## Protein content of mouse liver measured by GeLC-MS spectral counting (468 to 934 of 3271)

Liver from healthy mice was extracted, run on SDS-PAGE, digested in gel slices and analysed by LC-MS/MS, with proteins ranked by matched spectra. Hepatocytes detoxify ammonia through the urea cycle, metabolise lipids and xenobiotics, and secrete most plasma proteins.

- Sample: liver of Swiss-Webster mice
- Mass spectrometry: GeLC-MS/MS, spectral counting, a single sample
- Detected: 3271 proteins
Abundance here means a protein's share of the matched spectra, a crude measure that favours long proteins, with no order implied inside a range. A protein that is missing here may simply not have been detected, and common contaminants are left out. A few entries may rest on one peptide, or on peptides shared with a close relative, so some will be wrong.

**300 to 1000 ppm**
- UPF0585 protein C16orf13 homolog (0610011F06Rik)
- UPF0465 protein C5orf33 homolog (1110020G09Rik)
- 5-hydroxyisourate hydrolase (1190003J15Rik)
- Putative uncharacterized protein (1300017J02Rik)
- myosin light chain, regulatory B-like (2900073G15Rik)
- 4-aminobutyrate aminotransferase, mitochondrial (Abat)
- ATP-binding cassette sub-family A member 6 (Abca6)
- Phosphatidylcholine translocator ABCB4 (Abcb4)
- ATP-binding cassette sub-family C member 2 (Abcc2)
- ATP-binding cassette sub-family E member 1 (Abce1)
- ATP-binding cassette sub-family F member 1 (Abcf1)
- Putative protein-lysine deacylase ABHD14B (Abhd14b)
- Acyl-CoA dehydrogenase family member 11 (Acad11)
- Complex I assembly factor ACAD9, mitochondrial (Acad9)
- Short/branched chain specific acyl-CoA dehydrogenase, mitochondrial (Acadsb)
- Acyl-coenzyme A synthetase ACSM5, mitochondrial (Acsm5)
- Acetyl-coenzyme A synthetase, cytoplasmic (Acss2)
- N-acyl-aromatic-L-amino acid amidohydrolase (carboxylate-forming) (Acy3)
- Acireductone dioxygenase (Adi1)
- Guanidino acid hydrolase, mitochondrial (Agmat)
- Alanine--glyoxylate aminotransferase (Agxt)
- Activator of 90 kDa heat shock protein ATPase homolog 1 (Ahsa1)
- Alpha-2-HS-glycoprotein (Ahsg)
- GTP:AMP phosphotransferase AK3, mitochondrial (Ak3)
- A-kinase anchor protein 9 (Akap9)
- Aldo-keto reductase family 1 member C13 (Akr1c13)
- Aflatoxin B1 aldehyde reductase member 2 (Akr7a5)
- Aldehyde dehydrogenase X, mitochondrial (Aldh1b1)
- 4-trimethylaminobutyraldehyde dehydrogenase (Aldh9a1)
- Fructose-bisphosphate aldolase A (Aldoa)
- Alpha-methylacyl-CoA racemase (Amacr)
- Probable imidazolonepropionase (Amdhd1)
- Acidic leucine-rich nuclear phosphoprotein 32 family member A (Anp32a)
- Annexin A4 (Anxa4)
- Annexin A5 (Anxa5)
- AP-2 complex subunit alpha-1 (Ap2a1)
- AP-2 complex subunit alpha-2 (Ap2a2)
- Apolipoprotein E (Apoe)
- Coatomer subunit delta (Arcn1)
- Rho GDP-dissociation inhibitor 1 (Arhgdia)
- Aspartate dehydrogenase domain-containing protein (Aspdh)
- Endoplasmic reticulum transmembrane helix translocase (Atp13a1)
- Sarcoplasmic/endoplasmic reticulum calcium ATPase 1 (Atp2a1)
- ATP synthase subunit gamma, mitochondrial (Atp5c1)
- V-type proton ATPase catalytic subunit A (Atp6v1a)
- Bile acid-CoA:amino acid N-acyltransferase (Baat)
- B-cell receptor-associated protein 31 (Bcap31)
- 2-oxoisovalerate dehydrogenase subunit beta, mitochondrial (Bckdhb)
- S-methylmethionine--homocysteine S-methyltransferase BHMT2 (Bhmt2)
- Complement component 1 Q subcomponent-binding protein, mitochondrial (C1qbp)
- Chaperone activity of bc1 complex-like, mitochondrial (Cabc1)
- caldesmon 1 (Cald1)
- Calmodulin-1 (Calm1)
- Calumenin (Calu)
- Carbonic anhydrase 2 (Car2)
- Cysteinyl-tRNA synthetase, cytoplasmic (Cars)
- Kynurenine--oxoglutarate transaminase 1 (Ccbl1)
- Kynurenine--oxoglutarate transaminase 3 (Ccbl2)
- T-complex protein 1 subunit beta (Cct2)
- T-complex protein 1 subunit delta (Cct4)
- T-complex protein 1 subunit epsilon (Cct5)
- T-complex protein 1 subunit zeta (Cct6a)
- Cadherin-2 (Cdh2)
- Liver carboxylesterase 1 (Ces1)
- Chromodomain-helicase-DNA-binding protein 4 (Chd4)
- Choline dehydrogenase, mitochondrial (Chdh)
- Chloride intracellular channel protein 4 (Clic4)
- ATP-dependent Clp protease proteolytic subunit, mitochondrial (Clpp)
- Carboxymethylenebutenolidase homolog (Cmbl)
- UMP-CMP kinase (Cmpk1)
- Calponin-3 (Cnn3)
- Bifunctional coenzyme A synthase (Coasy)
- Cordon-bleu protein-like 1 (Cobll1)
- Coronin-7 (Coro7)
- Cytochrome c oxidase subunit 4 isoform 1, mitochondrial (Cox4i1)
- Citrate synthase, mitochondrial (Cs)
- Cysteine sulfinic acid decarboxylase (Csad)
- Cystathionine gamma-lyase (Cth)
- Cathepsin B (Ctsb)
- Cytochrome b5 (Cyb5)
- Cytochrome b5 type B (Cyb5b)
- Cytochrome P450 1A2 (Cyp1a2)
- Cytochrome P450 2C29 (Cyp2c29)
- Cytochrome P450 2C37 (Cyp2c37)
- Cytochrome P450, family 2, subfamily d, polypeptide 22 (Cyp2d22)
- Cytochrome P450 2D9 (Cyp2d9)
- Cytochrome P450 3A11 (Cyp3a11)
- Aspartyl-tRNA synthetase, cytoplasmic (Dars)
- Lipoamide acyltransferase component of branched-chain alpha-keto acid dehydrogenase complex, mitochondrial (Dbt)
- 3,2-trans-enoyl-CoA isomerase, mitochondrial (Dci)
- Dynactin subunit 1 (Dctn1)
- L-xylulose reductase (Dcxr)
- ATP-dependent RNA helicase DDX1 (Ddx1)
- Probable ATP-dependent RNA helicase DDX58 (Ddx58)
- Peroxisomal 2,4-dienoyl-CoA reductase [(3E)-enoyl-CoA-producing] (Decr2)
- Dehydrogenase/reductase SDR family member 1 (Dhrs1)
- Dehydrogenase/reductase SDR family member 4 (Dhrs4)
- Protein diaphanous homolog 1 (Diap1)
- Dihydrolipoyllysine-residue acetyltransferase component of pyruvate dehydrogenase complex, mitochondrial (Dlat)
- DnaJ (Hsp40) homolog, subfamily C, member 13 (Dnajc13)
- DnaJ homolog subfamily C member 3 (Dnajc3)
- Dynamin-1-like protein (Dnm1l)
- Endothelin-converting enzyme 1 (Ece1)
- Delta(3,5)-Delta(2,4)-dienoyl-CoA isomerase, mitochondrial (Ech1)
- Enoyl-CoA hydratase domain-containing protein 3, mitochondrial (Echdc3)
- Early endosome antigen 1 (Eea1)
- Elongation factor 1-delta (Eef1d)
- EH domain-containing protein 1 (Ehd1)
- Eukaryotic translation initiation factor 2 subunit 1 (Eif2s1)
- Eukaryotic translation initiation factor 3 subunit D (Eif3d)
- Glutamyl aminopeptidase (Enpep)
- Ectonucleotide pyrophosphatase/phosphodiesterase family member 1 (Enpp1)
- Endoplasmic reticulum resident protein 29 (Erp29)
- Endoplasmic reticulum resident protein 44 (Erp44)
- Liver carboxylesterase 22 (Es22)
- Fatty-acid amide hydrolase 1 (Faah)
- Oxaloacetate tautomerase FAHD1, mitochondrial (Fahd1)
- Constitutive coactivator of PPAR-gamma-like protein 1 (Fam120a)
- Extended synaptotagmin-1 (Fam62a)
- Farnesyl pyrophosphate synthase (Fdps)
- Peptidyl-prolyl cis-trans isomerase FKBP4 (Fkbp4)
- Flavin-containing monooxygenase 3 (Fmo3)
- Fibronectin type-III domain-containing protein 3A (Fndc3a)
- FYVE and coiled-coil domain-containing protein 1 (Fyco1)
- UDP-glucose 4-epimerase (Gale)
- 1,4-alpha-glucan-branching enzyme (Gbe1)
- Vitamin D-binding protein (Gc)
- 2-amino-3-ketobutyrate coenzyme A ligase, mitochondrial (Gcat)
- Glucokinase regulatory protein (Gckr)
- Glyoxalase domain-containing protein 4 (Glod4)
- Glutaminase liver isoform, mitochondrial (Gls2)
- 60S ribosomal protein L23a (Gm10132)
- similar to LOC446231 protein (Gm10145)
- 60S ribosomal protein L31 (Gm10191)
- similar to ribosomal protein (Gm11230)
- High mobility group protein B1 (Gm15387)
- Transcription factor BTF3 (Gm3531)
- hypothetical protein isoform 2 (Gm5044)
- similar to Rps15a protein (Gm7263)
- similar to zeta proteasome chain (Gm8394)
- Prostaglandin E synthase 3 (Gm9769)
- GMP synthase [glutamine-hydrolyzing] (Gmps)
- Bifunctional UDP-N-acetylglucosamine 2-epimerase/N-acetylmannosamine kinase (Gne)
- Golgin subfamily A member 2 (Golga2)
- Golgin subfamily A member 4 (Golga4)
- Gephyrin (Gphn)
- Glucose-6-phosphate isomerase (Gpi1)
- Alanine aminotransferase 1 (Gpt)
- GrpE protein homolog 1, mitochondrial (Grpel1)
- Glutathione S-transferase A4 (Gsta4)
- Glutathione S-transferase Mu 3 (Gstm3)
- Glutathione S-transferase omega-1 (Gsto1)
- Glutathione S-transferase P 1 (Gstp1)
- Glutathione S-transferase P 2 (Gstp2)
- L-gulonolactone oxidase (Gulo)
- Glycerol kinase (Gyk)
- hect (homologous to the E6-AP (UBE3A) carboxyl terminus) domain and RCC1 (CHC1)-like domain (RLD) 1 (Herc1)
- 3-hydroxyisobutyrate dehydrogenase, mitochondrial (Hibadh)
- 3-hydroxyisobutyryl-CoA hydrolase, mitochondrial (Hibch)
- Adenosine 5'-monophosphoramidase HINT1 (Hint1)
- Huntingtin-interacting protein 1-related protein (Hip1r)
- Heterogeneous nuclear ribonucleoproteins A2/B1 (Hnrnpa2b1)
- Heterogeneous nuclear ribonucleoprotein A3 (Hnrnpa3)
- Very-long-chain 3-oxoacyl-CoA reductase (Hsd17b12)
- Estradiol 17-beta-dehydrogenase 2 (Hsd17b2)
- Hydroxysteroid dehydrogenase-like protein 2 (Hsdl2)
- Isoamyl acetate-hydrolyzing esterase 1 homolog (Iah1)
- Isopentenyl-diphosphate Delta-isomerase 1 (Idi1)
- Importin-9 (Ipo9)
- Ras GTPase-activating-like protein IQGAP1 (Iqgap1)
- Isochorismatase domain-containing protein 2A (Isoc2a)
- Integrin beta-1 (Itgb1)
- Inosine triphosphate pyrophosphatase (Itpa)
- Inositol 1,4,5-trisphosphate-gated calcium channel ITPR1 (Itpr1)
- Inositol 1,4,5-trisphosphate-gated calcium channel ITPR2 (Itpr2)
- Isovaleryl-CoA dehydrogenase, mitochondrial (Ivd)
- lysyl-tRNA synthetase isoform 1 (Kars)
- Far upstream element-binding protein 2 (Khsrp)
- Kinesin-1 heavy chain (Kif5b)
- Keratin, type I cytoskeletal 19 (Krt19)
- Plastin-2 (Lcp1)
- Protein ERGIC-53 (Lman1)
- Vesicular integral-membrane protein VIP36 (Lman2)
- Hydroxymethylglutaryl-CoA synthase, cytoplasmic (LOC100040592)
- Nucleoside diphosphate kinase A (LOC100046344)
- Bifunctional purine biosynthesis protein PURH (LOC100046995)
- Disks large homolog 1 (LOC100047603)
- Lon protease homolog 2, peroxisomal (Lonp2)
- Leucine-rich repeat-containing protein 59 (Lrrc59)
- Leukotriene A-4 hydrolase (Lta4h)
- Acyl-protein thioesterase 1 (Lypla1)
- Mesencephalic astrocyte-derived neurotrophic factor (Manf)
- S-adenosylmethionine synthase isoform type-2 (Mat2a)
- Mitochondrial antiviral-signaling protein (Mavs)
- 60S ribosomal protein L22 (mCG_130059)
- NADP-dependent malic enzyme (Me1)
- MCG20149, isoform CRA_a (Mettl7a1)
- Mannosyl-oligosaccharide glucosidase (Mogs)
- MOSC domain-containing protein 1, mitochondrial (Mosc1)
- Putative helicase MOV-10 (Mov10)
- Macrophage mannose receptor 1 (Mrc1)
- Mitochondrial peptide methionine sulfoxide reductase (Msra)
- Major urinary protein 2 (Mup2)
- Major urinary protein 3 (Mup3)
- Methylmalonyl-CoA mutase, mitochondrial (Mut)
- Unconventional myosin-XVIIIa (Myo18a)
- Unconventional myosin-Ib (Myo1b)
- Nicotinamide phosphoribosyltransferase (Nampt)
- Asparaginyl-tRNA synthetase, cytoplasmic (Nars)
- Nbas protein (Nbas)
- Nck-associated protein 1 (Nckap1)
- NADH dehydrogenase [ubiquinone] 1 alpha subcomplex subunit 10, mitochondrial (Ndufa10)
- NADH dehydrogenase [ubiquinone] 1 alpha subcomplex subunit 12 (Ndufa12)
- NADH dehydrogenase [ubiquinone] 1 alpha subcomplex subunit 8 (Ndufa8)
- NADH dehydrogenase [ubiquinone] 1 beta subcomplex subunit 10 (Ndufb10)
- NADH dehydrogenase [ubiquinone] 1 beta subcomplex subunit 6 (Ndufb6)
- NADH dehydrogenase [ubiquinone] 1 beta subcomplex subunit 8, mitochondrial (Ndufb8)
- NADH dehydrogenase [ubiquinone] iron-sulfur protein 2, mitochondrial (Ndufs2)
- NADH dehydrogenase [ubiquinone] iron-sulfur protein 3, mitochondrial (Ndufs3)
- NADH dehydrogenase [ubiquinone] flavoprotein 1, mitochondrial (Ndufv1)
- NADH dehydrogenase [ubiquinone] flavoprotein 2, mitochondrial (Ndufv2)
- E3 ubiquitin-protein ligase NEDD4 (Nedd4)
- Protein NipSnap homolog 3A (Nipsnap3a)
- Deaminated glutathione amidase (Nit1)
- Omega-amidase NIT2 (Nit2)
- Nucleophosmin (Npm1)
- Ribosyldihydronicotinamide dehydrogenase [quinone] (Nqo2)
- Sterol-4-alpha-carboxylate 3-dehydrogenase, decarboxylating (Nsdhl)
- Ornithine aminotransferase, mitochondrial (Oat)
- Dynamin-like GTPase OPA1, mitochondrial (Opa1)
- Polyadenylate-binding protein 1 (Pabpc1)
- Bifunctional 3'-phosphoadenosine 5'-phosphosulfate synthase 2 (Papss2)
- Pterin-4-alpha-carbinolamine dehydratase (Pcbd1)
- Poly(rC)-binding protein 1 (Pcbp1)
- Poly(rC)-binding protein 2 (Pcbp2)
- Propionyl-CoA carboxylase beta chain, mitochondrial (Pccb)
- Ethanolamine-phosphate cytidylyltransferase (Pcyt2)
- Pyruvate dehydrogenase E1 component subunit alpha, somatic form, mitochondrial (Pdha1)
- Pyruvate dehydrogenase E1 component subunit beta, mitochondrial (Pdhb)
- Protein disulfide-isomerase A5 (Pdia5)
- Protein disulfide-isomerase A6 (Pdia6)
- Pyridoxal kinase (Pdxk)
- Na(+)/H(+) exchange regulatory cofactor NHE-RF3 (Pdzk1)
- Phosphoribosylformylglycinamidine synthase (Pfas)
- 6-phosphogluconolactonase (Pgls)
- Phytanoyl-CoA dioxygenase, peroxisomal (Phyh)
- Peroxisomal sarcosine oxidase (Pipox)
- Pyruvate kinase PKLR (Pklr)
- Plectin-1 (Plec1)
- Plastin-3 (Pls3)
- N-fatty-acyl-amino acid synthase/hydrolase PM20D1 (Pm20d1)
- Serum paraoxonase/arylesterase 1 (Pon1)
- Serum paraoxonase/lactonase 3 (Pon3)
- Thioredoxin-dependent peroxide reductase, mitochondrial (Prdx3)
- Peroxiredoxin-4 (Prdx4)
- 2-oxo-4-hydroxy-4-carboxy-5-ureidoimidazoline decarboxylase (Prhoxnb)
- Glucosidase 2 subunit beta (Prkcsh)
- Proline dehydrogenase 1, mitochondrial (Prodh)
- Pre-mRNA-processing-splicing factor 8 (Prpf8)
- Proteasome subunit alpha type-1 (Psma1)
- Proteasome subunit alpha type-2 (Psma2)
- Proteasome subunit beta type-1 (Psmb1)
- Proteasome subunit beta type-2 (Psmb2)
- Proteasome subunit beta type-4 (Psmb4)
- Proteasome subunit beta type-6 (Psmb6)
- Proteasome subunit beta type-7 (Psmb7)
- 26S proteasome regulatory subunit 7 (Psmc2)
- 26S proteasome regulatory subunit 10B (Psmc6)
- 26S proteasome non-ATPase regulatory subunit 13 (Psmd13)
- Proteasome activator complex subunit 1 (Psme1)
- Proteasome activator complex subunit 2 (Psme2)
- Protein tyrosine phosphatase-like protein PTPLAD1 (Ptplad1)
- Glycogen phosphorylase, brain form (Pygb)
- Glycogen phosphorylase, muscle form (Pygm)
- Putative uncharacterized protein (Qars)
- Nicotinate-nucleotide pyrophosphorylase [carboxylating] (Qprt)
- Ras-related protein Rab-14 (Rab14)
- Ras-related protein Rab-2A (Rab2a)
- Ras-related protein Rab-5B (Rab5b)
- Ras-related protein Rab-5C (Rab5c)
- Ras-related protein Rab-7a (Rab7)
- Ras-related C3 botulinum toxin substrate 1 (Rac1)
- Arginyl-tRNA synthetase, cytoplasmic (Rars)
- Retinol-binding protein 1 (Rbp1)
- Retinol dehydrogenase 16 (Rdh16)
- Rho-related GTP-binding protein RhoC (Rhoc)
- Ribonuclease inhibitor (Rnh1)
- Large ribosomal subunit protein uL13 (Rpl13a)
- Large ribosomal subunit protein uL4 (Rpl4)
- Large ribosomal subunit protein eL6 (Rpl6)
- Large ribosomal subunit protein uL30 (Rpl7)
- Large ribosomal subunit protein uL10 (Rplp0)
- Small ribosomal subunit protein eS10 (Rps10)
- Small ribosomal subunit protein uS17 (Rps11)
- Small ribosomal subunit protein uS11 (Rps14)
- Small ribosomal subunit protein eS17 (Rps17)
- Small ribosomal subunit protein eS19 (Rps19)
- Small ribosomal subunit protein eS1 (Rps3a)
- Small ribosomal subunit protein eS4 (Rps4x)
- Small ribosomal subunit protein eS7 (Rps7)
- Small ribosomal subunit protein uS4 (Rps9)
- Serine/threonine-protein phosphatase 6 regulatory subunit 3 (Saps3)
- Small COPII coat GTPase SAR1A (Sar1a)
- Small COPII coat GTPase SAR1B (Sar1b)
- Succinate dehydrogenase [ubiquinone] iron-sulfur subunit, mitochondrial (Sdhb)
- L-serine dehydratase/L-threonine deaminase (Sds)
- SEC14-like protein 4 (Sec14l4)
- Protein transport protein Sec16A (Sec16a)
- SEC23-interacting protein (Sec23ip)
- Translocation protein SEC63 homolog (Sec63)
- Protein sel-1 homolog 1 (Sel1l)
- Protein SET (Set)
- Serine hydroxymethyltransferase, mitochondrial (Shmt2)
- S-phase kinase-associated protein 1 (Skp1a)
- Monocarboxylate transporter 1 (Slc16a1)
- Tricarboxylate transport protein, mitochondrial (Slc25a1)
- Mitochondrial dicarboxylate carrier (Slc25a10)
- Mitochondrial 2-oxoglutarate/malate carrier protein (Slc25a11)
- Mitochondrial ornithine transporter 1 (Slc25a15)
- Mitochondrial carnitine/acylcarnitine carrier protein (Slc25a20)
- Sulfate anion transporter 1 (Slc26a1)
- Solute carrier family 2, facilitated glucose transporter member 2 (Slc2a2)
- Band 3 anion transport protein (Slc4a1)
- Solute carrier organic anion transporter family member 1B2 (Slco1b2)
- U5 small nuclear ribonucleoprotein 200 kDa helicase (Snrnp200)
- Superoxide dismutase [Mn], mitochondrial (Sod2)
- Spectrin alpha chain, erythrocyte (Spna1)
- spectrin beta 1 (Spnb1)
- signal recognition particle 72 (Srp72)
- Dolichyl-diphosphooligosaccharide--protein glycosyltransferase subunit STT3A (Stt3a)
- Sulfotransferase 1 family member D1 (Sult1d1)
- Sulfite oxidase, mitochondrial (Suox)
- Surfeit locus protein 4 (Surf4)
- Nesprin-2 (Syne2)
- T-complex protein 1 subunit alpha (Tcp1)
- Tryptophan 2,3-dioxygenase (Tdo2)
- Thyroid hormone-inducible hepatic protein (Thrsp)
- Transmembrane emp24 domain-containing protein 9 (Tmed9)
- Transmembrane protein 205 (Tmem205)
- Putative uncharacterized protein (Tomm70a)
- Alpha-tocopherol transfer protein (Ttpa)
- Transthyretin (Ttr)
- Tubulin beta-4 chain (Tubb4)
- Thioredoxin-like protein 1 (Txnl1)
- Ubiquitin-like modifier-activating enzyme 6 (Uba6)
- Ubiquitin-conjugating enzyme E2 variant 1 (Ube2v1)
- Ubiquitin conjugation factor E4 A (Ube4a)
- UDP glucuronosyltransferase 2 family, polypeptide B1 (Ugt2b1)
- UDP glucuronosyltransferase 2 family, polypeptide B34 (Ugt2b34)
- Uricase (Uox)
- Ubiquitin carboxyl-terminal hydrolase 15 (Usp15)
- Ubiquitin carboxyl-terminal hydrolase 24 (Usp24)
- Ubiquitin carboxyl-terminal hydrolase 4 (Usp4)
- Ubiquitin carboxyl-terminal hydrolase 7 (Usp7)
- Vacuolar protein sorting 13D (Vps13d)
- Vacuolar protein sorting-associated protein 29 (Vps29)
- von Willebrand factor A domain-containing protein 5A (Vwa5a)
- WD repeat-containing protein 1 (Wdr1)
- Exportin-7 (Xpo7)
- Tyrosyl-tRNA synthetase (Yars)
- Y-box-binding protein 1 (Ybx1)

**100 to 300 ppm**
- Putative uncharacterized protein (2210023G05Rik)
- Protein KIAA1967 homolog (2610301G19Rik)
- Uncharacterized protein C10orf58 homolog (5730469M10Rik)
- Acetoacetyl-CoA synthetase (Aacs)
- ABC-type organic anion transporter ABCA8A (Abca8a)
- Acyl-CoA-binding domain-containing protein 5 (Acbd5)
- Acyl-coenzyme A thioesterase 13 (Acot13)
- Aminoacylase-1 (Acy1)
- Mitochondrial inner membrane m-AAA protease component AFG3L2 (Afg3l2)
- CD166 antigen (Alcam)
- Succinate-semialdehyde dehydrogenase, mitochondrial (Aldh5a1)
- Annexin A2 (Anxa2)
- AP-1 complex subunit gamma-1 (Ap1g1)
- Apolipoprotein A-IV (Apoa4)
- Brefeldin A-inhibited guanine nucleotide-exchange protein 2 (Arfgef2)
- ADP-ribosylation factor-like protein 1 (Arl1)
- Actin-related protein 2/3 complex subunit 2 (Arpc2)
- ATP synthase subunit delta, mitochondrial (Atp5d)
- Brain protein 44-like protein (Brp44l)
- Basigin (Bsg)
- 3-oxoacyl-[acyl-carrier-protein] reductase (Cbr4)
- Cell division control protein 42 homolog (Cdc42)
- Putative lipid scramblase CLPTM1 (Clptm1)
- Cytochrome c oxidase subunit 6C (Cox6c)
- Lysosomal protective protein (Ctsa)
- Cullin-1 (Cul1)
- Cytochrome P450 2D26 (Cyp2d26)
- Lanosterol 14-alpha demethylase (Cyp51)
- Aromatic-L-amino-acid decarboxylase (Ddc)
- ATP-dependent RNA helicase DHX15 (Dhx15)
- DnaJ homolog subfamily B member 11 (Dnajb11)
- Ethylmalonyl-CoA decarboxylase (Echdc1)
- Elongation factor 1-beta (Eef1b2)
- CPN10-like protein (EG628438)
- Eukaryotic translation initiation factor 3 subunit L (Eif3l)
- Epidermal growth factor receptor substrate 15 (Eps15)
- Prothrombin (F2)
- Phenylalanine--tRNA ligase beta subunit (Farsb)
- FAT tumor suppressor homolog 1 (Fat1)
- Bis(5'-adenosyl)-triphosphatase (Fhit)
- Galactose mutarotase (Galm)
- Glycyl-tRNA synthetase (Gars)
- Golgi-specific brefeldin A-resistance guanine nucleotide exchange factor 1 (Gbf1)
- Glutamate--cysteine ligase regulatory subunit (Gclm)
- Elongation factor G, mitochondrial (Gfm1)
- Vitamin K-dependent gamma-carboxylase (Ggcx)
- similar to Cofilin-1 (Cofilin, non-muscle isoform) isoform 1 (Gm6180)
- similar to ribosomal protein S26 (Gm6654)
- Glutathione S-transferase Mu 7 (Gstm7)
- Glutathione S-transferase theta-3 (Gstt3)
- E3 ubiquitin-protein ligase HERC2 (Herc2)
- Probable E3 ubiquitin-protein ligase HERC4 (Herc4)
- Hypoxanthine-guanine phosphoribosyltransferase (Hprt1)
- Estradiol 17-beta-dehydrogenase 11 (Hsd17b11)
- 17-beta-hydroxysteroid dehydrogenase type 6 (Hsd17b6)
- Endoribonuclease LACTB2 (Lactb2)
- L-lactate dehydrogenase B chain (Ldhb)
- Rps16 protein (LOC100039355)
- Molybdenum cofactor biosynthesis protein 1 (Mocs1)
- Microtubule-associated protein 4 (Mtap4)
- Unconventional myosin-Ic (Myo1c)
- NADH dehydrogenase [ubiquinone] 1 alpha subcomplex subunit 13 (Ndufa13)
- Cytochrome c oxidase subunit NDUFA4 (Ndufa4)
- Nucleoside diphosphate kinase 3 (Nme3)
- Puromycin-sensitive aminopeptidase (Npepps)
- Nardilysin (Nrd1)
- Nucleosome-binding protein 1 (Nsbp1)
- Nucleobindin-1 (Nucb1)
- Bifunctional phosphoribosylaminoimidazole carboxylase/phosphoribosylaminoimidazole succinocarboxamide synthetase (Paics)
- Phenazine biosynthesis-like domain-containing protein 1 (Pbld)
- Pyridoxal-dependent decarboxylase domain-containing protein 1 (Pdxdc1)
- Peroxisomal ATPase PEX1 (Pex1)
- Phospholipase A-2-activating protein (Plaa)
- Peptidyl-prolyl cis-trans isomerase D (Ppid)
- Serine/threonine-protein phosphatase 2A 65 kDa regulatory subunit A alpha isoform (Ppp2r1a)
- Proline synthetase co-transcribed bacterial homolog protein (Prosc)
- Proteasome subunit alpha type-4 (Psma4)
- N-acetyltaurine hydrolase (Pter)
- Peptidyl-tRNA hydrolase 2, mitochondrial (Ptrh2)
- Ras-related protein Rab-11B (Rab11b)
- Retinol-binding protein 4 (Rbp4)
- Retinol dehydrogenase 7 (Rdh7)
- Radixin (Rdx)
- Receptor expression-enhancing protein 6 (Reep6)
- Large ribosomal subunit protein uL22 (Rpl17)
- Large ribosomal subunit protein uL24 (Rpl26)
- Large ribosomal subunit protein eL30 (Rpl30)
- Large ribosomal subunit protein P2 (Rplp2)
- Small ribosomal subunit protein uS7 (Rps5)
- Reticulon-4 (Rtn4)
- Sec1 family domain-containing protein 1 (Scfd1)
- Retinoid-inducible serine carboxypeptidase (Scpep1)
- Stromal cell-derived factor 2-like protein 1 (Sdf2l1)
- Vesicle-trafficking protein SEC22b (Sec22b)
- Protein transport protein Sec23B (Sec23b)
- Putative uncharacterized protein (Spnb3)
- Translocon-associated protein subunit delta (Ssr4)
- Thioredoxin (Txn1)
- Thioredoxin domain-containing protein 5 (Txndc5)
- Ubiquitin-conjugating enzyme E2 N (Ube2n)
- UDP-glucuronosyltransferase 1-2 (Ugt1a2)
- Uroporphyrinogen decarboxylase (Urod)
- Ubiquitin carboxyl-terminal hydrolase 47 (Usp47)
- Vesicle-associated membrane protein-associated protein A (Vapa)
- Vacuolar protein-sorting-associated protein 25 (Vps25)
- 14-3-3 protein theta (Ywhaq)